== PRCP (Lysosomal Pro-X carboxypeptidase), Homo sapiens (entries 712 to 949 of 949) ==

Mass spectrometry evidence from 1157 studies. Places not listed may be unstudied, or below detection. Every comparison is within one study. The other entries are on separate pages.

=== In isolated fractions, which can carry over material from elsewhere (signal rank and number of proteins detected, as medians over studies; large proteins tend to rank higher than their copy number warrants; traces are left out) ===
- lung cancer cell lines, culture medium; rank 1100 of 4100 (1 study)
- pancreatic cancer cell lines, culture medium; rank 1100 of 4100 (1 study)
- colorectal cancer cell lines, culture medium; rank 1200 of 4100 (1 study)
- cancer-associated fibroblasts, culture medium; rank 1200 of 4100 (1 study)
- SK-N-AS cells, plasma membrane; rank 1300 of 4400 (1 study)
- fibroblasts, organelles; rank 1600 of 6700 (1 study)
- fibroblasts, organelles (Homo sapiens with Murine respirovirus); rank 1700 of 6700 (1 study)

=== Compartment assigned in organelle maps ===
- lysosome; U2OS cells, Flp-In 293 cells, MRC-5 cells, fibroblasts, HFFF2 cells, liver, HEK293 cells, SGBS adipocytes, SGBS preadipocytes, iNeurons, CFBE41o- cells, A549 cells

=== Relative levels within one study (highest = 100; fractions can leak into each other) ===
- biliary tract cancer cell lines 100, endometrium cancer cell lines 78, soft tissue cancer cell lines 71, bone cancer cell lines 67, down to esophagus cancer cell lines 30
- HBMEC/ciB cells plasma membrane 100, HBMEC/ciB cells crude membranes 96, hCMEC/D3 cells crude membranes 28, hCMEC/D3 cells plasma membrane 25
- HCC1569 cells 100, SK-BR-3 cells 60, BT-549 cells 56, LCC2 cells 53, down to HCC1187 cells 31
- HCC38 cells 100, T47D cells 97, MDA-MB-157 cells 79, CAL-51 cells 67, down to HCC1143 cells 56
- HCC2157 cells 100, MDA-MB-231 cells 85, MDA-MB-453 cells 67, HCC1937 cells 58, down to SUM185PE cells 47
- cortical neurons 100, neural progenitor cells 57, induced pluripotent stem cells 31
- Kupffer cells 100, liver sinusoidal endothelial cells 25, hepatic stellate cells 24, hepatocytes 5
- foreskin fibroblasts 100, embryoid bodies 50, induced pluripotent stem cells 45
- NB4 cells 100, MOLM-13 cells 93, SET-2 cells 78, MM1 cells 66, down to HEL92.1.7 cells 8
- SK-MEL-3 cells 100, RPMI-7951 cells 67, SK-MEL-1 cells 60, SH-4 cells 35, down to A375 cells 23
- TALL-104 cells 100, COG-LL-355h cells 73, TMD5 cells 60, MOLT-14 cells 59, down to DND-41 cells 14
- KYSE-270 cells 100, TT cells 82, COR-L24 cells 22, SU.86.86 cells 4
- foreskin fibroblasts 100, 2102Ep cells 69, embryonic stem cells 42
- Jurkat cells 100, HEK293T cells 66, SK-N-AS cells 59, CAL-33 cells 36
- stromal vascular fraction 100, white adipose tissue 64, adipocytes 40
- U2OS cells 100, RPE1 cells 84, HCT116 cells 52, HEK293T cells 40
- PLC/PRF/5 cells 100, HepG2 cells 79, Huh7 cells 47, SNU-182 cells 45, down to HuH-1 cells 5
- NCI-H2030 cells 100, NCI-H1975 cells 78, Jurkat cells 78, SK-MEL-2 cells 76, down to MCF7 cells 36
- Panc 10.05 cells 100, PANC-1 cells 90, MIA PaCa-2 cells 67, SW1990 cells 38, down to HPAC cells 24
- HepG2 cells 100, K562 cells 45, GAMG cells 44, HEK293 cells 26, down to MCF7 cells 2
- astrocytes 100, GIN31 cells 79, GIN28 cells 56, GIN8 cells 48
- pancreatic stellate cells 100, PANC-1 and stellate cell co-culture 49
- IGROV1 cells 100, KURAMOCHI cells 63, CaOV3 cells 59, JHOC-5 cells 53, down to ES-2 cells 15
- fractions of neural stem cells: cytosol 100, whole 89, nucleus 38
- NOMO-1 cells 100, K562 cells 60, MOLM-16 cells 37
- fractions of HEK293T cells: REEP5-positive ER membrane vesicles 100, microsomes 35, whole 18

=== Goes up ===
- human 1BR3-hTERT immortalized fibroblasts | 6 Gy irradiation (48 h) vs untreated, in PBRM1 knockout cells | 2-fold (n=2)
- human A375 melanoma cells | gemcitabine (20 nM, 24 h) vs untreated | 1.9-fold (n=3)
- human A549 lung carcinoma cells (lysate) | actinomycin D + nutlin-3a vs untreated | 4.4-fold (n=3)
- human A673 Ewing sarcoma cells with doxycycline-inducible EWSR1-FLI1 shRNA | doxycycline-induced EWSR1-FLI1 knockdown vs untreated | 2.1-fold (n=3)
- primary human brain microvascular endothelial cells expanded in culture | 100 µM paraquat (24 h) vs untreated | 1.8-fold (n=3)
- chronically stimulated human primary CD8+ T cells expanded in culture | TWS119 (7 µmol/L) vs DMSO | 2.1-fold (n=3)
- human cerebral organoids derived from stem cells | day 43 vs day 0 of differentiation | 1.4-fold (n=4)
- human cerebral organoids derived from stem cells | day 70 vs day 0 of differentiation | 1.5-fold (n=4)
- human cerebral organoids derived from stem cells | day 120 vs day 0 of differentiation | 2-fold (n=4)
- cortical neurons differentiated from human induced pluripotent stem cells vs neural progenitor cells differentiated from human induced pluripotent stem cells | neurons vs neural progenitor cells | 1.7-fold (n=6)
- 10-week cortical organoids differentiated from human induced pluripotent stem cells vs human induced pluripotent stem cells (UCLiOO017-A-1 line) | cortical organoids (IDMA medium) vs undifferentiated iPSCs | 13-fold (n=3)
- 10-week cortical organoids differentiated from human induced pluripotent stem cells vs human induced pluripotent stem cells (UCLiOO017-A-1 line) | cortical organoids (BrainPhys medium) vs undifferentiated iPSCs | 11-fold (n=3)
- cultured human cancer cells carrying mutant p53 R273H | p62 knockdown vs control shRNA | 1.6-fold (n=2)
- cultured human cells | FBL knockdown vs scrambled control, 96 h | 1.6-fold (n=3)
- normal human dermal fibroblasts cultured in vitro | conversion into adipocyte-like cells vs non-converted fibroblasts | 3-fold (n=6)
- human neocortex-derived neuroepithelial stem cell cultures | 30 days of differentiation vs undifferentiated stem cells | 3.6-fold (n=3)
- human neocortex-derived neuroepithelial stem cell cultures | 60 days of differentiation vs undifferentiated stem cells | 9.4-fold (n=3)
- human neocortex-derived neuroepithelial stem cell cultures | 90 days of differentiation vs undifferentiated stem cells | 15-fold (n=3)
- human neocortex-derived neuroepithelial stem cell cultures | 120 days of differentiation vs undifferentiated stem cells | 16-fold (n=2)
- adipocytes differentiated in culture from stromal vascular fraction cells of human subcutaneous adipose tissue | rosiglitazone vs solvent control | 1.6-fold (n=7)
- human EW-1 Ewing sarcoma cells with doxycycline-inducible EWSR1-FLI1 shRNA | doxycycline-induced EWSR1-FLI1 knockdown vs untreated | 1.8-fold (n=3)
- human EW-7 Ewing sarcoma cells with doxycycline-inducible EWSR1-FLI1 shRNA | doxycycline-induced EWSR1-FLI1 knockdown vs untreated | 1.6-fold (n=3)
- human GSC456 glioblastoma stem cells | YRDC knockdown vs control knockdown, both in high threonine medium | 1.5-fold (n=4)
- human HAP1 cells | USP18 knockout vs wild type, both treated with IFN | 1.6-fold (n=3)
- human HAP1 cells | IFNα2a vs untreated, in USP18 knockout | 1.6-fold (n=3)
- human HAP1 cells | NAA35 knockout vs wild type | 4.7-fold (n=4)
- human HEK293 cells | MRPS27 knockout vs wild type | 1.5-fold (n=4)
- mitoplasts from human HEK293 cells | ATPAF1, ATPAF2 and FMC1 triple knockout vs wild type | 1.8-fold (n=2)
- human HEK293T cells | chronic heat stress 39 °C for 4 days vs 37 °C, wild type | 2.1-fold (n=3)
- human HEK293T cells | chronic heat stress 39 °C for 4 days vs 37 °C, Hsp90α knockout | 1.8-fold (n=3)
- human HEK293T cells | chronic heat stress 39 °C for 4 days vs 37 °C, Hsp90β knockout | 1.9-fold (n=3)
- human induced pluripotent stem cells undergoing hepatogenic differentiation | day 12 of hepatogenic differentiation vs day 0 undifferentiated | 2-fold (n=4)
- human induced pluripotent stem cells undergoing hepatogenic differentiation | day 12 of HC3X differentiation vs day 0 undifferentiated | 2.5-fold (n=4)
- human induced pluripotent stem cells undergoing hepatogenic differentiation | day 20 of HC3X differentiation vs day 0 undifferentiated | 2.3-fold (n=4)
- human HL-60 acute myeloid leukemia cells | venetoclax-azacitidine resistant subline vs parental | 2.4-fold (n=4)
- human HT29 colorectal cancer cells | PHD2 and GSTP1 double knockout vs control | 1.6-fold (n=3)
- human hTERT RPE-1 retinal pigment epithelial cells | ionizing radiation-induced senescence vs proliferating cells | 2.8-fold (n=4)
- NP-40-insoluble fraction of human IMR90 lung fibroblasts | replicative senescent vs proliferative, both ATP-supplemented | 1.6-fold (n=4)
- induced hepatocytes differentiated from human iPSCs in culture vs human induced pluripotent stem cells | induced hepatocytes vs iPSCs, both control | 4.3-fold (n=5)
- H9 human embryonic stem cells differentiating into induced neurons by NGN2 induction | day 1 vs day 0 of neuronal differentiation | 1.4-fold (n=2)
- H9 human embryonic stem cells differentiating into induced neurons by NGN2 induction | day 2 vs day 0 of neuronal differentiation | 1.8-fold (n=2)
- H9 human embryonic stem cells differentiating into induced neurons by NGN2 induction | day 4 vs day 0 of neuronal differentiation | 1.8-fold (n=2)
- H9 human embryonic stem cells differentiating into induced neurons by NGN2 induction | day 6 vs day 0 of neuronal differentiation | 1.7-fold (n=2); this study has 4 more such comparisons
- human iPSC-derived cells carrying doxycycline-inducible NGN2, cultured feeder-free | day 7 of neuronal induction vs undifferentiated iPSCs | 1.9-fold (n=3)
- human iPSC-derived cells carrying doxycycline-inducible NGN2, cultured feeder-free | day 14 of neuronal induction vs undifferentiated iPSCs | 1.5-fold (n=3)
- infrarenal abdominal aorta tissue from human adults | aneurysm tissue without thrombus vs control aorta | 3.7-fold (n=5)
- human iPSC-derived cardiomyocytes | day 60 vs day 5 of maturation, cTnC D65A mutant | 1.9-fold (n=3)
- human induced pluripotent stem cells differentiated into keratinocytes in culture | day 17 of differentiation vs day 0 | 1.9-fold (n=5)
- human NGN3-inducible iPSC-derived neurons (NGN3m line) differentiated in culture | day 1 vs day 0 of doxycycline-induced NGN3 differentiation | 1.6-fold (n=3)
- human NGN3-inducible iPSC-derived neurons (NGN3m line) differentiated in culture | day 3 vs day 0 of doxycycline-induced NGN3 differentiation | 1.6-fold (n=3)
- human NGN3-inducible iPSC-derived neurons (NGN3m line) differentiated in culture | day 5 vs day 0 of doxycycline-induced NGN3 differentiation | 1.7-fold (n=3)
- human Ff-I01 iPSCs differentiated into hepatocyte-like cells in 2D culture | day 9 of differentiation vs day 0 iPSCs | 1.7-fold (n=3)
- human Ff-I01 iPSCs differentiated into hepatocyte-like cells in 2D culture | day 11 of differentiation vs day 0 iPSCs | 3-fold (n=3)
- human Ff-I01 iPSCs differentiated into hepatocyte-like cells in 2D culture | day 13 of differentiation vs day 0 iPSCs | 5.8-fold (n=3)
- human Ff-I01 iPSCs differentiated into hepatocyte-like cells in 2D culture | day 17 of differentiation vs day 0 iPSCs | 10-fold (n=2)
- human Ff-I01 iPSCs differentiated into hepatocyte-like cells in 2D culture | day 21 of differentiation vs day 0 iPSCs | 6.8-fold (n=3)
- human K562 cells with SNORD127 gene inactivated | PMA vs untreated, in SNORD127-inactivated cells | 1.8-fold (n=3)
- human K562 cells with SNORD98 gene inactivated | PMA vs untreated, in SNORD98-inactivated cells | 1.5-fold (n=4)
- human K562 cells with SNORD91A gene inactivated | PMA vs untreated, in SNORD91A-inactivated cells | 1.6-fold (n=4)
- adjacent non-tumour kidney tissue from patients with chromophobe renal cell carcinoma | chromophobe renal cell carcinoma tumour vs adjacent healthy kidney tissue | 3.5-fold (n=10)
- RIPA-soluble protein fraction of human liver tissue | severe alcohol-related hepatitis vs healthy liver | 2-fold (n=11)
- RIPA-soluble protein fraction of human liver tissue | severe alcohol-related hepatitis vs alcohol-related cirrhosis | 3.1-fold (n=12)
- human LNCaP prostate cancer cells vs human RWPE-1 benign prostate epithelial cells | LNCaP prostate cancer cells vs benign RWPE-1 cells, both in MEM | 1.8-fold (n=3)
- human LNCaP cells grown in charcoal-stripped serum medium | 10 nM R1881 vs ethanol vehicle | 1.8-fold (n=3)
- human LUHMES cells differentiated towards neurons in culture | day 15 of differentiation vs day 0, wild type | 2.5-fold (n=3)
- membrane proteins from human lung adenocarcinoma cell lines | CL1-5 cell line vs CL1-0 cell line | 2.3-fold (n=3)
- human MCF-7 breast cancer cells FACS-sorted from 3D spheroids | co-culture with neural progenitor cells vs spheroids alone | 1.7-fold (n=4)
- human MCF7 breast cancer cells | tamoxifen-resistant (TAMR) vs parental, both serum-starved and unstimulated | 2-fold (n=3)
- human MCF7 breast cancer cells | tamoxifen-resistant (TAMR) cells with 4-hydroxytamoxifen vs parental cells in normal medium | 2.3-fold (n=3)
- human MDA-MB-231 breast cancer cells | palbociclib (7 days) vs DMSO, serum-free medium for the last 24 h | 1.3-fold (n=3)
- human mesenchymal stem cells during induced adipogenic differentiation | day 2 vs day 0 of adipogenic induction, no inhibitor | 1.9-fold (n=3)
- human MHH-ES-1 Ewing sarcoma cells with doxycycline-inducible EWSR1-FLI1 shRNA | doxycycline-induced EWSR1-FLI1 knockdown vs untreated | 2.3-fold (n=3)
- human MM1.S multiple myeloma cells | dexamethasone plus spironolactone 10 µM vs solvent control | 1.9-fold (n=4)
- human MOLM-14 acute myeloid leukemia cells | 100 nM crenolanib vs DMSO control | 1.5-fold (n=3)
- human MOLM-14 acute myeloid leukemia cells | crenolanib plus HPI-1 combination vs DMSO control | 1.3-fold (n=3)
- hSYN1::dTomato-positive cells FACS-sorted from telencephalic organoids grown from human H9 dual reporter stem cells | day 120 vs day 40 in hSYN1::dTomato+ neurons | 1.6-fold (n=3)
- human OMM2.5 uveal melanoma cells expressing Cas9 with a doxycycline-inducible CDS2 sgRNA | doxycycline-induced CDS2 knockout vs DMSO vehicle | 1.6-fold (n=3)
- human PANC-1 pancreatic cancer cells | RMC-7977 (168 h) vs DMSO | 1.7-fold (n=3)
- formalin-fixed paraffin-embedded pancreas tissue from people | acinar cell carcinoma vs normal | 3.4-fold (n=9)
- formalin-fixed paraffin-embedded pancreas tissue from people | pancreatoblastoma vs normal | 8.1-fold (n=9)
- human PaTu-8902 pancreatic cancer cells | 500 nM brequinar (7 days) vs DMSO | 1.6-fold (n=3)
- human PaTu-8902 pancreatic cancer cells | 5 uM brequinar (7 days) vs DMSO | 1.4-fold (n=3)
- human ReNcell neural stem cells differentiated into neurons | day 3 vs day 0 of neuronal induction, 2D culture | 2.2-fold (n=2)
- human ReNcell neural stem cells differentiated into neurons | day 8 vs day 0 of neuronal induction, 2D culture | 2.6-fold (n=2)
- human ReNcell neural stem cells differentiated into neurons | day 18 vs day 0 of neuronal induction, 2D culture | 5.1-fold (n=2)
- human ReNcell neural stem cells differentiated into neurons | day 3 vs day 0 of neuronal induction, 3D culture | 2.4-fold (n=2); this study has 2 more such comparisons
- human RPE1 cells arrested in G1 with palbociclib | palbociclib 6 days vs 2 days | 1.4-fold (n=3)
- human SH-SY5Y neuroblastoma cells | retinoic acid (7 days) vs vehicle | 5.4-fold (n=3)
- human SH-SY5Y neuroblastoma cells | retinoic acid in 10% FBS for 6 days vs undifferentiated | 2.5-fold (n=3)
- human SH-SY5Y neuroblastoma cells | retinoic acid then retinoic acid plus TPA in 10% FBS for 6 days vs undifferentiated | 1.9-fold (n=3)
- human SH-SY5Y neuroblastoma cells | retinoic acid in 3% FBS for 6 days vs undifferentiated | 1.7-fold (n=3)
- human SH-SY5Y neuroblastoma cells | retinoic acid then retinoic acid plus TPA in 3% FBS for 6 days vs undifferentiated | 1.5-fold (n=3)
- human SH-SY5Y neuroblastoma cells | differentiation for 10 days vs undifferentiated, wild type | 2.3-fold (n=3)
- human SK-ES-1 Ewing sarcoma cells with doxycycline-inducible EWSR1-FLI1 shRNA | doxycycline-induced EWSR1-FLI1 knockdown vs untreated | 1.6-fold (n=3)
- skin tape strips from adults with moderate-to-severe atopic dermatitis, abrocitinib arm | abrocitinib 4 weeks vs before treatment, lesional skin | 3.5-fold (n=11)
- patient-derived SU-DIPGXIII diffuse midline glioma cells | FB23-2 (8 µM, 24 h) vs DMSO | 2.9-fold (n=3)
- human SW620 colorectal cancer cells | oxaliplatin vs untreated, both with OGT knockdown | 2.2-fold (n=3)
- human SW620 colorectal adenocarcinoma cells vs human SW480 colorectal adenocarcinoma cells | SW620 vs SW480 cells | 1.9-fold (n=3)
- laser-microdissected grey matter of temporal cortex from human post-mortem brain | semantic dementia vs non-demented controls | 1.9-fold (n=22)
- human THP-1 cells | Semliki Forest virus infection vs mock | 2.6-fold (n=4)
- PMA-differentiated human THP-1 macrophages | MVA infection (12 h) vs mock-infected (12 h) | 1.4-fold (n=2)
- human naive pluripotent stem cells differentiated in 2D culture toward trophectoderm | 2% DMSO vs N2B27 medium without DMSO | 1.8-fold
- chromatin fraction of human U2OS cells | H2O2 (60 min) vs untreated | 1.7-fold (n=4)
- culture supernatant of human U937 cells | TNF plus Smac mimetic plus IDN-6556 (3 h) vs untreated | 3.2-fold (n=4)
- culture supernatant of human U937 cells | IDN-6556 added to TNF plus Smac mimetic (3 h) | 3-fold (n=4)
- human WaGa Merkel cell carcinoma cells | TA shRNA knockdown vs no knockdown, both with doxycycline for 9 days | 1.7-fold (n=3)
- human WERI-RB1 retinoblastoma cells | etoposide-resistant WERI-ETOR vs parental WERI-RB1 | 2.2-fold (n=5)
- secreted proteins in culture medium of human WI-26 fibroblasts | GRASP55 knockout vs wild type | 2.6-fold (n=4)
- human WI-38 fibroblast cells | aging vs control | 2.5-fold

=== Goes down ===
- human A549-ACE2 cells | SARS-CoV-2 infection (24 h) vs uninfected | 1.3-fold (n=2)
- primary B cells isolated from human peripheral blood and cultured | EBV infection (2 days) vs uninfected | 1.5-fold (n=3)
- primary B cells isolated from human peripheral blood and cultured | EBV infection (4 days) vs uninfected | 1.7-fold (n=3)
- primary B cells isolated from human peripheral blood and cultured | EBV infection (7 days) vs uninfected | 1.7-fold (n=3)
- primary B cells isolated from human peripheral blood and cultured | EBV infection (14 days) vs uninfected | 1.6-fold (n=3)
- primary B cells isolated from human peripheral blood and cultured | EBV infection (28 days) vs uninfected | 1.8-fold (n=3)
- primary human brain microvascular endothelial cells grown in culture | 50 µM morphine (24 h) vs untreated | 1.5-fold (n=3)
- surgically resected breast tissue from patients with triple-negative breast cancer | triple-negative breast tumor vs matched adjacent non-tumor tissue | 1.6-fold (n=9)
- CD34+ bone marrow cells from adults with acute myeloid leukemia | AML1-ETO-positive vs AML1-ETO-negative AML | 3.9-fold (n=4)
- cerebrospinal fluid from human patients | subarachnoid hemorrhage vs control | 1.5-fold (n=4)
- primary chronic lymphocytic leukemia B cells from peripheral blood of patients, cultured ex vivo | 96 h after BCR stimulation vs before stimulation | 1.6-fold (n=6)
- primary human coronary artery endothelial cells cultured for 7 days | 1% O2 vs 20% O2 for 7 days | 1.8-fold (n=5)
- microdissected parenchymal regions of pancreas from pancreatic ductal adenocarcinoma patients | neoplastic parenchyma vs histologically healthy acinar parenchyma | 2.6-fold (n=9)
- human HCT116 colorectal cancer cells | BRG1 knockout after 8 months vs early time point | 1.3-fold (n=2)
- human HEK293 cells | BI03058451 (1 µM, 24 h) vs DMSO | 1.4-fold (n=3)
- human HEK293 cells | cycloheximide (100 µg/ml, 24 h) vs DMSO | 1.4-fold (n=3)
- human HEK293 cells | CC-885 (1 µM, 24 h) vs DMSO | 1.4-fold (n=3)
- human HEK293 cells | MFN2-FLAG re-expression vs MFN2 knockout | 1.6-fold (n=5)
- extracellular vesicles from human HEK-293T cells | TSPAN2 overexpression vs CD63 overexpression | 2.5-fold (n=3)
- lysosomes purified from human HEK293T cells | LYSET knockout vs wild type | 8.6-fold (n=3)
- hepatic progenitor cells (day 9 of differentiation) derived from human embryonic stem cells | HNF4A DNA-binding domain deletion vs wild type, at day 9 | 1.6-fold (n=4)
- immature hepatocytes (day 16 of differentiation) derived from human embryonic stem cells | HNF4A DNA-binding domain deletion vs wild type, at day 16 | 2.2-fold (n=4)
- human Huh7.5 hepatoma cells transduced with lentivirus | dengue virus 2 infection vs mock, in empty-vector control cells | 1.7-fold (n=5)
- human induced pluripotent stem cells differentiated into keratinocytes in culture | passage 0 vs day 17 of differentiation | 2.1-fold (n=5)
- human KOLF2.1J iPSCs differentiated into neurons in culture | day 7 of neuronal differentiation vs undifferentiated iPSCs | 1.6-fold (n=5)
- human KOLF2.1J iPSCs differentiated into neurons in culture | day 10 of neuronal differentiation vs undifferentiated iPSCs | 2-fold (n=5)
- human KOLF2.1J iPSCs differentiated into neurons in culture | day 14 of neuronal differentiation vs undifferentiated iPSCs | 1.8-fold (n=5)
- human KOLF2.1J iPSCs differentiated into neurons in culture | day 21 of neuronal differentiation vs undifferentiated iPSCs | 1.5-fold (n=5)
- human KOLF2.1J iPSCs differentiated into neurons in culture | day 28 of neuronal differentiation vs undifferentiated iPSCs | 1.5-fold (n=5)
- lysosomes isolated by Lyso-IP from human K562 CRISPRi cells (total lysosomal extract) | ATP6V1E1 knockdown vs non-targeting control | 3.6-fold (n=3)
- left ventricular myocardial tissue of human adults | aortic valve stenosis vs mitral valve regurgitation | 1.6-fold (n=17)
- liver tissue from patients with hepatocellular carcinoma | hepatocellular carcinoma tumor vs adjacent non-tumor tissue | 1.6-fold (n=124)
- IL-2 expanded human MAIT cells isolated from blood and cultured | stimulation (anti-CD3/CD28, IL-12, IL-18, 18 h) vs IL-2 only | 1.7-fold (n=4)
- human MCF7 breast cancer cells | long-term estrogen deprivation vs parental regular medium | 1.5-fold (n=3)
- serum-free culture medium of human MDA-MB-231 breast cancer cells | palbociclib (7 days) vs DMSO | 1.9-fold (n=3)
- primary human myotubes differentiated in culture from skeletal muscle myoblasts in serum-free medium | IGF1 supplementation vs none, day 3 of differentiation | 1.6-fold (n=4)
- primary human myotubes differentiated in culture from skeletal muscle myoblasts in serum-free medium | IGF1 supplementation vs none, day 5 of differentiation | 1.6-fold (n=4)
- human NCI-H2030 lung cancer cells | CDS2 knockout vs control sgRNA | 1.6-fold (n=4)
- pancreatic cells differentiated in vitro from human embryonic stem cell line HUES8 | day 59 duct-like organoids vs day 13 pancreatic progenitors | 3.9-fold (n=3)
- prostate tissue from men after radical prostatectomy | prostate cancer (all five grades pooled) vs benign prostatic hyperplasia | 2.7-fold (n=5)
- human induced pluripotent stem cell-derived retinal pigment epithelium monolayers | 48 h after enzymatic dissociation vs undissociated monolayer | 1.8-fold (n=3)
- human RPE1 cells arrested in G1 with palbociclib | enlarged cells vs contact-inhibited cells, both in palbociclib for 6 days | 2.4-fold (n=3)
- human SH-SY5Y neuroblastoma cells | differentiated vs undifferentiated, wild type | 2-fold (n=3)
- human pluripotent stem cells differentiating into cerebral organoids | 4 days vs 0 min of differentiation | 1.3-fold (n=4)
- human SUM159 breast cancer cells | MZ1-resistant vs parental | 1.8-fold (n=4)
- urine of adult people | CKD stage 5 vs healthy controls | 16-fold (n=6)
- urine of adult people | CKD stage 5 vs CKD stage 1 | 10-fold (n=9)

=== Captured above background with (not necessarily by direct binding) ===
- avidin pull-downs of the soluble fraction from human A549 cells | ILS-1 probe with UV crosslinking vs DMSO | 13-fold (n=6)
- anti-HA pull-downs from human A549 cells constitutively expressing HA-tagged proteins | HA-calnexin pull-down vs HA tag alone, mock-infected | quantified only in CNX mock (n=4)
- anti-HA Lyso-IP from human ARPE19 cells | TMEM192-HA Lyso-IP of wild type cells vs cells without HA tag | quantified only in wild type (n=4)
- anti-FLAG pull-downs from human cells expressing FLAG-tagged constructs | RP11-433J24.5 microprotein pull-down vs FLAG control | quantified only in RP11-433J24.5 bait (n=3)
- neutravidin pull-downs of clicked probe-labeled proteins from human epithelial cancer cells | x-alk-TA probe with UV vs without UV | 2.9-fold (n=4)
- lysosome immunoprecipitates (LysoIP, HA-tagged) from patient-derived glioblastoma stem-like cells vs FLAG-tag control immunoprecipitates from patient-derived glioblastoma stem-like cells | HA lysosome IP vs FLAG control IP, both DMSO-treated | quantified only in HA DMSO (n=4)
- GlcNAz click-chemistry pull-downs from human HEK293T cells | GlcNAz labeling vs no GlcNAz | 5.6-fold (n=3)
- anti-ALFA pull-downs from human HEK293T CNX knockout cells | ALFA-calnexin pull-down vs empty vector pull-down | quantified only in ALFA-CNX (n=3)
- lysosome immunoprecipitations from human 293T cells expressing tagged TMEM192 | TMEM192-3xHA vs TMEM192-2xFLAG IP, in parental cells | 4100-fold (n=4)
- culture medium of human 293T cells | biotinylated glycoproteins vs non-biotinylated background, parental cells | quantified only in PAR secretome (n=4)
- culture medium of human 293T cells | biotinylated glycoproteins vs non-biotinylated background, TECPR2 mutant cells | quantified only in MUT secretome (n=4)
- cell surface of human 293T cells | biotinylated glycoproteins vs non-biotinylated background, TECPR2 mutant cells | 44-fold (n=4)
- anti-myc pull-downs from human HEK293T cells | EMC1-myc (Bpa variants) pull-down vs empty vector control | 3.2-fold (n=4)
- anti-galectin-9 immunoprecipitates from human monocyte-derived dendritic cells vs anti-IgG isotype control immunoprecipitates from human monocyte-derived dendritic cells | galectin-9 IP vs isotype IgG IP | quantified only in Gal9 IP (n=3)
- XO44 probe pull-downs from human MV4-11 cells | 1 µM XO44 probe vs no probe (DMSO only) | quantified only in Probe only (n=2)
- streptavidin pull-downs from patient-derived glioblastoma culture U3017MG | endocytosed biotinylated capture vs control capture, hypoxia | 11-fold (n=3)
- primary high-grade serous ovarian cancer cells derived from patient ascites and cultured ex vivo | 3D spheres enriched for cancer stem cells vs adherent 2D culture | 4-fold (n=10)

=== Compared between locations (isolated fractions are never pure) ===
- Homo sapiens A549 cells | late vs early endosomes, infected without amphotericin B | 6.5-fold higher (n=3)
- Homo sapiens | primary adipocytes vs stromal vascular fraction | 2.4-fold lower (n=7)
- extracellular vesicles isolated by density gradient from postmortem brain tissue of individuals with Alzheimer's disease | density fraction 7 (mitochondria-enriched EVs) vs fraction 4 (endo-lysosomal-enriched EVs) | 1.8-fold lower (n=8)
- Homo sapiens CD4+ T cells | nucleus vs cytosol, resting cells | 2.5-fold lower (n=3)
- Homo sapiens CD4+ T cells | membrane/organelle fraction vs cytosol, resting cells | 1.7-fold lower (n=3)
- Homo sapiens | CD8+ T cells vs B cells | 3-fold higher (n=4)
- Homo sapiens | cultured fibroblasts vs cultured keratinocytes | 4.7-fold higher (n=5)
- conditioned medium of human DiFi colorectal cancer cells | supermeres vs extracellular vesicle pellet, 2D culture | 3.6-fold higher (n=3)
- Homo sapiens | embryonic stem cells vs foreskin fibroblasts | 2.3-fold lower (n=3)
- laser-capture microdissected formalin-fixed lung tissue from humans | fibroblastic foci vs IPF alveoli | 3.3-fold lower (n=12)
- Homo sapiens | fibroblasts vs iPSCs | 2.2-fold higher (n=3)
- Homo sapiens foreskin fibroblasts | nuclear vs cytoplasmic fraction, mock-infected | 6.1-fold lower (n=3)
- Homo sapiens plasma membrane | HBMEC/ciB vs hCMEC/D3 plasma membrane | 3.8-fold higher (n=3)
- Homo sapiens | immortalized HCMEC/D3 cells vs primary HBMVEC | 3.5-fold lower (n=3)
- Homo sapiens HEK293F cells | nuclear fraction vs cytoplasmic fraction | quantified only in cytoplasm input (n=4)
- human HEK293T cells expressing cleavable epitope-tagged REEP5 | microsomes vs cell lysate | 1.9-fold higher (n=3)
- Homo sapiens | hepatic stellate cells vs hepatocytes | 4.5-fold higher (n=3)
- Homo sapiens | HepG2 cells vs PH5CH hepatocytes | 3.7-fold higher (n=3)
- Homo sapiens | HLE cells vs PH5CH hepatocytes | 1.8-fold higher (n=3)
- Homo sapiens | HUVECs vs iPSCs | 3.8-fold higher (n=3)
- Homo sapiens iPSC-derived cortical neurons | neurites vs somata, wild-type ZNF804A | 2.2-fold lower (n=5)
- Homo sapiens | KURAMOCHI vs NIHOVCAR3 cells | 2.1-fold higher (n=6)
- Homo sapiens | liver sinusoidal endothelial cells vs hepatocytes | 5-fold higher (n=3)
- Homo sapiens | low-density vs normal-density neutrophils, both from G-CSF-treated donors | 2.7-fold lower (n=6)
- extracellular vesicles from human MDA-MB-231 breast cancer cells | MoVes vs small EVs | 2-fold higher (n=3)
- human neural stem cells | nucleus vs whole cell input | 2.4-fold lower (n=4)
- human neural stem cells | nucleus vs cytosol | 2.7-fold lower (n=4)
- Homo sapiens | fibroblast-like synoviocytes vs mesenchymal stromal cells | 7.1-fold higher (n=5)
- Homo sapiens trophectoderm stem cells | extruded nanovesicles vs whole cell lysate | 3.1-fold lower (n=5)
- Homo sapiens | whole adipose tissue vs stromal vascular fraction | 1.5-fold lower (n=7)